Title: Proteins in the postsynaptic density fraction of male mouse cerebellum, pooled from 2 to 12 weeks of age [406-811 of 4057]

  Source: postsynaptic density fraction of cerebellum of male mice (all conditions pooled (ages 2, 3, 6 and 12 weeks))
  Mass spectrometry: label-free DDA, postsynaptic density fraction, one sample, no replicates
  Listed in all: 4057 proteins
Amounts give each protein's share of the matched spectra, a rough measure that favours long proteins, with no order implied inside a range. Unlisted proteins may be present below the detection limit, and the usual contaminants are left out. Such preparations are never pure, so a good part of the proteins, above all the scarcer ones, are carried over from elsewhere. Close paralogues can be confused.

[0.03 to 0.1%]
1039735743 (glutamate receptor ionotropic, NMDA 2C isoform X1); 1039738320 (BTB/POZ domain-containing protein 17 isoform X1); 1039756499 (PH and SEC7 domain-containing protein 2 isoform X1); 1039757216 (kinesin light chain 2 isoform X1); 1039761030 (U5 small nuclear ribonucleoprotein 200 kDa helicase isoform X1); 1039777326 (pro-interleukin-16 isoform X1); 1039778399 (pleckstrin homology domain-containing family A member 7 isoform X2); 1039789060 (sorbin and SH3 domain-containing protein 2 isoform X1); 11055259 (GABA-A receptor alpha-6 subunit protein long splice variant); 110625761 (AFG3-like protein 2); 110815857 (D-amino-acid oxidase isoform 1); 110835706 (pleckstrin homology domain-containing family A member 5).
110835723 (pre-mRNA-splicing factor ATP-dependent RNA helicase DHX15 isoform 2); 11127644; 112181198 (cAMP-specific 3',5'-cyclic phosphodiesterase 4B isoform 1); 11230778 (tropomodulin-1); 112734855 (DNA topoisomerase 1); 112807186 (eIF-2-alpha kinase activator GCN1); 11528518 (synaptic vesicle glycoprotein 2A); 115583687 (pre-mRNA-processing-splicing factor 8); 116089341 (abl interactor 1 isoform 1); 117168299 (glutamate receptor ionotropic, NMDA 2B precursor); 117606277 (excitatory amino acid transporter 2 isoform 1); 117949789 (Cytospin-B).
118200813 (cytochrome c oxidase subunit II (mitochondrion)); 118582292 (Acyl-CoA dehydrogenase family member 11); 118600930 (Pgam5 protein, partial); 119395752 (potassium voltage-gated channel subfamily A member 1); 119964694 (cadherin-15 preproprotein); 1205976 (p162 protein); 120953219 (protein SOGA3 precursor); 121949760 (lamina-associated polypeptide 2 isoform alpha); 122939194 (clathrin light chain A isoform b); 124486588 (sickle tail protein isoform c); 124486630 (signal-induced proliferation-associated 1-like protein 3); 124486733 (centrosomal protein of 76 kDa).
124487099 (heterogeneous nuclear ribonucleoprotein U-like protein 2); 124487457 (MAP7 domain-containing protein 2 isoform 1); 124487493 (signal-induced proliferation-associated 1-like protein 2); 124517716 (solute carrier family 12 member 2); 125628634 (microtubule-associated serine/threonine-protein kinase 1); 1262300 (casein kinase II alpha subunit); 126517469 (methyl-CpG-binding protein 2 isoform 1); 126723102 (protein EFR3 homolog B); 126723307 (constitutive coactivator of PPAR-gamma-like protein 2); 126723336 (prohibitin-2); 12698457 (fatty aldehyde dehydrogenase variant form); 12746424 (dihydropyrimidinase-related protein 5).
127798883 (Cytoplasmic FMR1 interacting protein 1); 12836486 (unnamed protein product); 12840425 (unnamed protein product); 12840700 (unnamed protein product); 12841706 (unnamed protein product); 12846287 (unnamed protein product); 12846314 (unnamed protein product); 12849613 (unnamed protein product); 12963799 (V-type proton ATPase subunit D); 13124378 (Noelin); 13195624 (NADH dehydrogenase [ubiquinone] 1 alpha subcomplex subunit 10, mitochondrial precursor); 13195690 (ubiquitin-40S ribosomal protein S27a precursor).
13277927 (Ribosomal protein, large, P0); 13324686 (mitochondrial import receptor subunit TOM20 homolog); 13385006 (cytochrome c1, heme protein, mitochondrial); 13385168 (cytochrome b-c1 complex subunit Rieske, mitochondrial); 13385726 (cytochrome b-c1 complex subunit 7); 13385872 (interleukin enhancer-binding factor 2); 13385942 (citrate synthase, mitochondrial precursor); 13430890 (histone H1.4); 13626040 (A-kinase anchor protein 12); 13905140 (Farsa protein); 13928670 (vacuolar protein sorting-associated protein 35); 13994209 (wiskott-Aldrich syndrome protein family member 1).
14318642 (ATP-binding cassette, sub-family D (ALD), member 3); 14318722 (ATPase, H+ transporting, lysosomal V1 subunit H); 14389431 (stress-induced-phosphoprotein 1); 14495241 (ARVCF isoform A1); 145699091 (nesprin-2); 146219835 (catenin delta-1 isoform 2); 148664825 (DnaJ (Hsp40) homolog, subfamily A, member 3, isoform CRA_a, partial); 148665046 (RIKEN cDNA 2810401C16, isoform CRA_c, partial); 148666541 (RIKEN cDNA 2810422B04, isoform CRA_b, partial); 148668546; 148670608 (ATP citrate lyase, isoform CRA_a); 148671281 (guanine nucleotide binding protein, alpha inhibiting 1).
148671850 (mCG13557, isoform CRA_c); 148672704 (casein kinase 1, epsilon, isoform CRA_b, partial); 148672975 (Fyn proto-oncogene, isoform CRA_b); 148673922 (heat shock protein 110, isoform CRA_a, partial); 148677255 (WD repeat domain 48, isoform CRA_d); 148677819 (casein kinase 1, alpha 1, isoform CRA_d, partial); 148678962 (mCG11048, isoform CRA_b, partial); 148679269 (dynein, cytoplasmic 1 light intermediate chain 2, isoform CRA_a, partial); 148681636 (single-stranded DNA binding protein 1, isoform CRA_c, partial); 148682678 (A kinase (PRKA) anchor protein (yotiao) 9, isoform CRA_a); 148682887 (mCG16669, isoform CRA_e, partial); 148683923 (diacylglycerol kinase, epsilon, partial).
148684042 (mCG8461, isoform CRA_c); 148685167 (ribosomal protein S15a, isoform CRA_a); 148685910 (inositol polyphosphate-5-phosphatase A, isoform CRA_a); 148686562 (Erbb2 interacting protein); 148687432 (transducin (beta)-like 2, isoform CRA_a, partial); 148687481 (cytoplasmic linker 2, isoform CRA_c, partial); 148690351 (TBC1 domain family, member 24, isoform CRA_c, partial); 148690438 (mitogen-activated protein kinase 8 interacting protein 3, isoform CRA_b, partial); 148690599 (protein kinase C and casein kinase substrate in neurons 1); 148693240 (interleukin enhancer binding factor 3, isoform CRA_d, partial); 148693600 (Rho guanine nucleotide exchange factor (GEF) 12, isoform CRA_c); 148693657 (DEAD (Asp-Glu-Ala-Asp) box polypeptide 6, isoform CRA_a, partial).
148693981 (sema domain, immunoglobulin domain (Ig), and GPI membrane anchor, (semaphorin) 7A); 148694590 (mCG16769, isoform CRA_c, partial); 148695758 (GPI-anchored membrane protein 1, isoform CRA_a, partial); 148696938 (mCG14783, isoform CRA_a, partial); 148696995 (solute carrier family 27 (fatty acid transporter), member 1, isoform CRA_b, partial); 148698365; 148703035 (claudin 11, partial); 148703191 (heat shock protein 4 like, isoform CRA_c, partial); 148704520 (methylenetetrahydrofolate dehydrogenase (NADP+ dependent), methenyltetrahydrofolate cyclohydrolase, formyltetrahydrofolate synthase, isoform CRA_b, partial); 148704818 (Rho GTPase activating protein 5); 148705042 (mCG18900, partial); 148705383 (carbamoyl-phosphate synthetase 2, aspartate transcarbamylase, and dihydroorotase, isoform CRA_d).
148705576 (collapsin response mediator protein 1, isoform CRA_b, partial); 148706135 (tripartite motif protein 28); 148706278 (mCG140911, isoform CRA_b, partial); 148706375 (mCG9061, isoform CRA_c, partial); 148706752; 148707802 (aspartyl-tRNA synthetase); 148708608 (drebrin-like, isoform CRA_b, partial); 148709172 (AU RNA binding protein/enoyl-coenzyme A hydratase, isoform CRA_b, partial); 150010574 (sodium channel protein type 2 subunit alpha); 152031637 (Inner nuclear membrane protein Man1); 15214281 (Splicing factor 3B subunit 1); 15593237 (immunoglobulin superfamily receptor PGRL).
157909797 (mitochondrial import receptor subunit TOM40 homolog); 157951604 (adenylyl cyclase-associated protein 1); 158854037 (neurobeachin); 161760627 (cadherin-2 preproprotein); 163310765 (serum albumin preproprotein); 163954941 (fragile X mental retardation syndrome-related protein 1 isoform 1); 163965382 (neural cell adhesion molecule 2 isoform a precursor); 164519055 (protein FAM131B isoform a); 1655901 (elav G homolog); 166295212 (disabled homolog 2-interacting protein isoform 2); 1669535; 16716343 (cytochrome c oxidase subunit 6C).
16716499 (sideroflexin-3 isoform 1); 168823441 (calcium uniporter protein, mitochondrial precursor); 170014720 (D-beta-hydroxybutyrate dehydrogenase, mitochondrial precursor); 171846263 (homer protein homolog 1 isoform L); 1769577 (A6 gene product); 18043549 (Heterochromatin protein 1, binding protein 3); 18266680 (succinyl-CoA:3-ketoacid coenzyme A transferase 1, mitochondrial precursor); 186915029 (Rap1A-retro2); 18700024 (isocitrate dehydrogenase); 189339262 (V-type proton ATPase subunit C 1); 1903416 (translation repressor NAT1); 19070182 (myb-binding protein 1a).
193502 (G alpha q subunit); 19526936 (lanC-like protein 2); 19527028 (vigilin); 19705424 (26S proteasome non-ATPase regulatory subunit 3); 19882201 (26S proteasome non-ATPase regulatory subunit 2); 20149756 (eukaryotic initiation factor 4A-III); 20514282; 20806109 (poly); 20988722 (Mrps30 protein); 210147426 (target of Myb protein 1 isoform 2); 21311871 (nebulette); 21312564 (calponin-3).
21312626 (IST1 homolog); 21313679 (ATP synthase subunit d, mitochondrial); 21644587 (DCC-interacting protein 13-beta); 219521367 (Unknown (protein for MGC:198637)); 219842353 (protein argonaute-2); 22122795 (cytoplasmic dynein 1 light intermediate chain 1); 22128625 (39S ribosomal protein L37, mitochondrial precursor); 223461282 (Cttnbp2 protein); 22477515 (EH-domain containing 1, partial); 225543222 (T-lymphoma invasion and metastasis-inducing protein 1 isoform 1); 225543409 (paraspeckle component 1); 226246593 (actin-related protein 10).
226874867 (lethal(2) giant larvae protein homolog 1 isoform 1); 226874869 (oligodendrocyte-myelin glycoprotein precursor); 226958349 (triosephosphate isomerase); 226958516 (ras GTPase-activating protein nGAP); 228480241 (metaxin-2); 23346511 (protein phosphatase 1 regulatory inhibitor subunit 16B); 23943838 (tricarboxylate transport protein, mitochondrial); 23957686 (neuronal membrane glycoprotein M6-a isoform 1); 242397501 (metaxin-3); 24418919 (glycogen phosphorylase, brain form); 251823980 (pyruvate carboxylase, mitochondrial isoform 1); 254553372 (isoleucine--tRNA ligase, cytoplasmic).
255003807 (calcium uptake protein 3, mitochondrial); 255759902 (amine oxidase [flavin-containing] A); 255958156 (cAMP-dependent protein kinase catalytic subunit beta isoform 4); 256985119 (catenin alpha-3 isoform 1); 257153388 (putative tyrosine-protein phosphatase auxilin isoform a); 257467641 (protein SOGA1); 258613892 (structural maintenance of chromosomes protein 1A); 26000252 (1-acylglycerolphosphate acyltransferase-epsilon); 26006151 (mKIAA0369 protein); 261278070 (AMPA-selective glutamate receptor 3 flop type); 261278100 (MAP/microtubule affinity-regulating kinase); 262118273 (arginine--tRNA ligase, cytoplasmic).
26325850 (unnamed protein product); 26336352 (unnamed protein product); 26336406 (unnamed protein product); 26347093 (unnamed protein product); 26352976 (unnamed protein product); 26353710 (unnamed protein product); 266458391; 267844806 (MICOS complex subunit Mic25 isoform 2); 269973897 (rho GTPase-activating protein 39 isoform 1); 27369613 (nuclease EXOG, mitochondrial isoform 2 precursor); 27532946 (guanine nucleotide-binding protein G(z) subunit alpha); 27532959 (cytosolic 10-formyltetrahydrofolate dehydrogenase).
28174920 (Rpl17 protein, partial); 28201978 (pyruvate dehydrogenase protein X component, mitochondrial); 283436176 (heterogeneous nuclear ribonucleoproteins C1/C2 isoform 2); 28394197 (mKIAA0578 protein); 284172357 (methionine--tRNA ligase, cytoplasmic isoform 1); 28628069 (long-chain acyl-CoA synthetase); 28879001 (Elavl4 protein); 28972129 (mKIAA0284 protein); 28972652 (mKIAA1176 protein); 29144967 (WD repeat domain 1, partial); 293597553 (septin-6 isoform 1); 29789104 (beta-soluble NSF attachment protein).
30017461 (arf-GAP with GTPase, ANK repeat and PH domain-containing protein 1 isoform 1); 30519995 (sideroflexin-5); 30794164 (clathrin light chain B); 311772294 (Chain A, Crystal Structure Of Mouse Mitochondrial Aspartate Aminotransferase, A Newly Identified Kynurenine Aminotransferase-Iv); 311893374 (cytoplasmic dynein 1 intermediate chain 2 isoform 1); 31543797 (synaptotagmin-2); 31981106 (mannosyl-oligosaccharide glucosidase); 31981304 (V-type proton ATPase subunit d 1); 31981400 (phenylalanine--tRNA ligase beta subunit); 31981945 (60S ribosomal protein L13a); 31982186 (malate dehydrogenase, mitochondrial precursor); 31982332 (glutamine synthetase).
327365334 (neurexin-2-beta isoform 1 precursor); 329755239 (gelsolin isoform 2); 334688854 (sodium-driven chloride bicarbonate exchanger isoform 3); 33563266 (cytochrome c oxidase subunit NDUFA4); 34328128 (glutamate receptor 1 isoform 2 precursor); 357527369 (protein arginine N-methyltransferase 8); 359279908 (tropomyosin alpha-3 chain isoform Tpm3.2cy); 37360028 (mKIAA0655 protein); 37360128 (mKIAA0868 protein); 37360338 (mKIAA1352 protein); 38325830; 38348466 (immunoglobulin superfamily member 21 precursor).
387496 (tumor metastatic process-associated protein NM23, partial); 388327124 (Chain A, Crystal Structure Of Geranylgeranylated Rhoa In Complex With Rhogdi In Its Active Gppnhp-Bound Form); 40068493 (probable ATP-dependent RNA helicase DDX17 isoform 1); 411147387 (tyrosine--tRNA ligase, cytoplasmic); 41152517 (core histone macro-H2A.1 isoform 1); 41680705 (glutamate receptor ionotropic, NMDA 2A precursor); 444189294 (ubiquitin-like modifier-activating enzyme 1 isoform 1); 46877043 (engulfment and cell motility protein 2 isoform 3); 46909607 (UDP-N-acetylglucosamine--peptide N-acetylglucosaminyltransferase 110 kDa subunit isoform 1); 47117166 (NADH dehydrogenase); 47271396 (protein GNAS isoform XLas); 47564092 (F-box only protein 41).
50510903 (mKIAA1366 protein); 50511055 (mKIAA1699 protein); 509495 (cortactin); 51311 (unnamed protein product); 51317387 (cyclin-G-associated kinase isoform 1); 51921285 (ARF GTPase-activating protein GIT1); 52421788 (rab11 family-interacting protein 5 isoform 1); 54291704 (phosphofurin acidic cluster sorting protein 1); 54607098 (succinate dehydrogenase [ubiquinone] flavoprotein subunit, mitochondrial precursor); 547234934 (phospholipid-transporting ATPase IA isoform c); 55153941 (Nucleophosmin 1); 56699432 (eukaryotic translation initiation factor 4 gamma 1 isoform a).
56699438 (elongation factor 1-delta isoform a); 56744247 (cerebellin-1 precursor); 56790921 (hepatocyte cell adhesion molecule precursor); 568907856 (A-kinase anchor protein SPHKAP isoform X1); 568908619 (neuron navigator 1 isoform X1); 568909313 (protein phosphatase 1 regulatory subunit 12B isoform X1); 568910444 (protein enabled homolog isoform X2); 568916084 (neuronal proto-oncogene tyrosine-protein kinase Src isoform X1); 568917008 (serine/threonine-protein kinase PAK 7 isoform X1); 568922346 (rho guanine nucleotide exchange factor 11 isoform X3); 568922618 (cold shock domain-containing protein E1 isoform X1); 568922838 (leucine-rich repeat-containing protein 7 isoform X1).
568924022 (serine/threonine-protein kinase DCLK2 isoform X1); 568929555 (dedicator of cytokinesis protein 7 isoform X1); 568935761 (uncharacterized protein KIAA1211 isoform X3); 568939293 (protein furry homolog isoform X8); 568941846 (IQ motif and SEC7 domain-containing protein 3 isoform X2); 568941911 (SLIT-ROBO Rho GTPase-activating protein 3 isoform X1); 568942582 (MICOS complex subunit Mic19 isoform X1); 568944963 (myelin-associated glycoprotein isoform X1); 568947213 (AP-3 complex subunit beta-2 isoform X1); 568948028 (serine/threonine-protein kinase LMTK3 isoform X1); 568949263 (nuclear mitotic apparatus protein 1 isoform X1); 568950145 (phosphatidylinositol-binding clathrin assembly protein isoform X1).
568958665 (pleckstrin homology-like domain family B member 1 isoform X1); 568959711 (opioid-binding protein/cell adhesion molecule isoform X1); 568959727 (rho GTPase-activating protein 32 isoform X1); 568962910 (dnaJ homolog subfamily C member 13 isoform X1); 568964817 (band 4.1-like protein 2 isoform X1); 568968333 (plasma membrane calcium-transporting ATPase 1 isoform X1); 568968927 (ankyrin repeat and sterile alpha motif domain-containing protein 1B isoform X1); 568969751 (girdin isoform X6); 568971082 (acetyl-CoA carboxylase 1 isoform X2); 568971608 (growth arrest-specific protein 7 isoform X1); 568974988 (cdc42 effector protein 4 isoform X1); 568975110 (heterogeneous nuclear ribonucleoprotein H isoform X1).
568975132 (mitochondrial Rho GTPase 1 isoform X1); 568978508 (tetratricopeptide repeat protein 7B isoform X1); 568978942 (neurexin 3 isoform X1); 568979271 (signal-induced proliferation-associated 1-like protein 1 isoform X1); 568979761 (serine/threonine-protein phosphatase 2A 56 kDa regulatory subunit gamma isoform isoform X1); 568979822 (neuronal cell adhesion molecule isoform X6); 568980770 (striatin-3 isoform X1); 568985440 (calcium-dependent secretion activator 1 isoform X1); 568986656 (dematin isoform X1); 568987488 (vinculin isoform X1); 568995942 (glycogen synthase kinase-3 beta isoform X1); 568996377 (dynamin-1-like protein isoform X2).
568999464 (receptor-type tyrosine-protein phosphatase S isoform X1); 569003561 (supervillin isoform X1); 569003953 (myc box-dependent-interacting protein 1 isoform X1); 569004224 (transcription elongation regulator 1 isoform X1); 569006328 (serine/threonine-protein kinase MARK2 isoform X3); 569006972 (transient receptor potential cation channel subfamily M member 3 isoform X1); 569008686 (probable ubiquitin carboxyl-terminal hydrolase FAF-X isoform X2); 569009119 (dedicator of cytokinesis protein 11 isoform X3); 575501703 (amphiphysin isoform 2); 590121980 (angiomotin isoform 1); 60334810 (Rps16 protein); 612407885 (dihydropyrimidinase-related protein 3 CRMP4b).
61888832 (adenylate cyclase type 1); 62948125 (Chaperonin containing Tcp1, subunit 6a (zeta)); 651165917 (cytochrome c oxidase subunit 4 isoform 1, mitochondrial isoform 1); 6671565 (AP-3 complex subunit delta-1); 6671672 (F-actin-capping protein subunit alpha-2); 6671702 (T-complex protein 1 subunit epsilon); 6678303 (transcription factor A, mitochondrial precursor); 6678359 (transketolase); 6678467 (tubulin alpha-4A chain isoform 1); 6679439 (peptidyl-prolyl cis-trans isomerase A); 6679573 (transcriptional activator protein Pur-alpha); 6679671 (epidermal growth factor receptor substrate 15 isoform A).
6679909 (gamma-aminobutyric acid receptor subunit beta-2 precursor); 6680027 (glutamate dehydrogenase 1, mitochondrial precursor); 6680502 (integral membrane protein 2B); 6680924 (cofilin-1); 6681273 (elongation factor 1-alpha 2); 67463777 (Chain C, Paf-Ah Holoenzyme: Lis1ALFA2); 6753138 (sodium/potassium-transporting ATPase subunit beta-1); 6753236 (voltage-dependent calcium channel subunit alpha-2/delta-3 precursor); 6753738 (eukaryotic translation initiation factor 2 subunit 3, X-linked); 6753964 (ganglioside-induced differentiation-associated protein 1); 6755004 (apoptosis-inducing factor 1, mitochondrial isoform 1 precursor); 6755100 (proliferation-associated protein 2G4).
6755252 (transcriptional activator protein Pur-beta); 6755296 (RNA-binding motif protein, X chromosome); 6755382 (ruvB-like 2); 6755973 (protein lin-7 homolog C); 6756037 (14-3-3 protein eta); 70794816 (enolase 1B, retrotransposed); 71152344 (Cdc42 effector protein 1); 71774133 (peptidyl-prolyl cis-trans isomerase B precursor); 7242138 (sodium/potassium-transporting ATPase subunit beta-2); 7304989 (C-terminal-binding protein 1 isoform 3); 7305305 (protein NDRG2 isoform 1); 7330691.
74140319 (unnamed protein product); 74185303 (unnamed protein product); 74195489 (unnamed protein product); 74203647 (unnamed protein product); 74215924 (unnamed protein product); 74216868 (unnamed protein product); 74226821 (unnamed protein product); 755493439 (dedicator of cytokinesis protein 10 isoform X1); 755493895 (septin-2 isoform X1); 755499611 (UPF0606 protein KIAA1549L homolog isoform X1); 755504779 (tripartite motif-containing protein 2 isoform X6); 755516345 (protein-methionine sulfoxide oxidase MICAL3 isoform X1).
755524176 (liprin-alpha-1 isoform X1); 755524532 (rho guanine nucleotide exchange factor 7 isoform X1); 755528617 (protein turtle homolog B isoform X6); 755531275 (dedicator of cytokinesis protein 3 isoform X1); 755544327 (F-actin-uncapping protein LRRC16A isoform X1); 755562317 (carnitine O-palmitoyltransferase 1, liver isoform isoform X2); 755565080 (NHS-like protein 2 isoform X7); 7710028 (glypican-1 precursor); 7710062 (MAGUK p55 subfamily member 2); 84370300 (arf-GAP with GTPase, ANK repeat and PH domain-containing protein 2 isoform 1); 873090748 (Chain C, The Structure Of The Copi Coat Triad); 89111939 (exocyst complex component 1 isoform 1).
938085832 (L-lactate dehydrogenase B chain isoform Ldhbx); 9507003 (polypyrimidine tract-binding protein 2 isoform 1); 9625037 (rho-related GTP-binding protein RhoG precursor); 9789937 (dnaJ homolog subfamily A member 2); 9789997 (LETM1 and EF-hand domain-containing protein 1, mitochondrial precursor); 9790069 (spliceosome RNA helicase Ddx39b); 9790093 (potassium voltage-gated channel subfamily D member 2 precursor); 9790221 (actin-related protein 2/3 complex subunit 1A); 9845273 (mitochondrial carrier homolog 1); 9938002 (leucine-rich glioma-inactivated protein 1 precursor).